## D430041D05Rik – RIKEN cDNA D430041D05 gene, Mus musculus [A0A2R8VKG2]

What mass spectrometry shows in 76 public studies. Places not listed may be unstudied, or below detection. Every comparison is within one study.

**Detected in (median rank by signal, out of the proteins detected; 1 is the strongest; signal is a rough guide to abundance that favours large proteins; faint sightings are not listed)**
- Purkinje cells  #110 of 2600 (1 study)
- cerebrospinal fluid  #320 of 1900 (4 studies, 210 to 460)
- cerebral cortex  #1200 of 6300 (7 studies, 620 to 2000)
- prefrontal cortex  #1600 of 5600 (4 studies, 1100 to 2000)
- olfactory bulb  #1500 of 3600 (1 study)
- brain  #2000 of 5900 (23 studies, middle half 1600 to 2300)
- striatum  #2000 of 4700 (3 studies, 1300 to 2200)
- thalamus  #2700 of 8800 (1 study)
- hippocampus  #2400 of 5800 (15 studies, middle half 1400 to 2700)
- cortical neurons  #2700 of 6500 (4 studies, 960 to 3000)
- primary neurons  #3200 of 9200 (1 study)
- dentate gyrus  #2400 of 4700 (1 study)
- cerebellum  #2800 of 6500 (2 studies, 2700 to 3000)
- hippocampal neurons  #3200 of 7300 (2 studies, 3200 to 3300)
- cortex  #2800 of 5400 (2 studies, 1900 to 3700)
- kidney  #3500 of 8200 (2 studies, 3000 to 3900)
- hypothalamus  #3900 of 6300 (3 studies, 3700 to 4600)

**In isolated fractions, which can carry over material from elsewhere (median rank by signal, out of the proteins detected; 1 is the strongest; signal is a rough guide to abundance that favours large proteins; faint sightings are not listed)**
- cerebral cortex, synaptoneurosomes  #660 of 8600 (1 study)
- forebrain, integral membranes  #330 of 1900 (1 study)
- brain, synaptoneurosomes  #870 of 4300 (1 study)
- cerebral cortex, synaptosomes  #1600 of 8100 (1 study)
- hippocampus, synaptosomes  #1400 of 5600 (2 studies, 580 to 2300)
- striatum, synaptosomes  #1800 of 7800 (1 study)

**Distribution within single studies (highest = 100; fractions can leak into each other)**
- brain 100, liver 22, kidney 22
- brain 100, liver 38, kidney 27
- brain 100

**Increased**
- brain of C57BL/6J mice | 4 weeks vs 1 week of age | 2-fold (n=9)
- polysome fraction from neocortex of CD-1 mice | E17 vs E15.5 | 3.4-fold (n=3)

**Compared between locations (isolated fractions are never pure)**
- Mus musculus | isolated brain endothelial cells vs full brain tissue | 5.4-fold lower (n=4)
- Mus musculus | hippocampus vs cerebral cortex | 1.9-fold lower (n=16)
- Mus musculus | kidney vs brain | 4.6-fold lower (n=2)
- Mus musculus | kidney vs brain | 3.8-fold lower (n=2)
- Mus musculus | liver vs brain | 4.5-fold lower (n=2)
- Mus musculus | liver vs brain | 2.7-fold lower (n=2)

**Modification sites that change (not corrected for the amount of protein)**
- S1226 phosphorylation (F6ZGR6): hippocampus of adult male C57BL/6N mice | pilocarpine-induced status epilepticus vs mock treatment, both 24 h after, diazepam given to both | 1.4-fold lower (n=4)
- S1793 phosphorylation (A0A2R8VKG2): striatum of mice | low dose SKF vs vehicle | quantified only in vehicle (n=4)
- S726 phosphorylation (F6ZGR6): cultured hippocampal neurons from mouse embryos (DIV21) | high KCl (56 mM, 5 min) vs low KCl (5.6 mM, 5 min) | 1.6-fold lower (n=4)
- S932 phosphorylation (F6ZGR6): brain (anterior left hemisphere) of mice | P301S (PS19) tauopathy model vs wild type | 1.9-fold lower (n=4)
- T1267 phosphorylation (F6ZGR6): hippocampus of adult male C57BL/6N mice | pilocarpine-induced status epilepticus vs mock treatment, both 4 h after, diazepam given to both | 1.6-fold higher (n=4)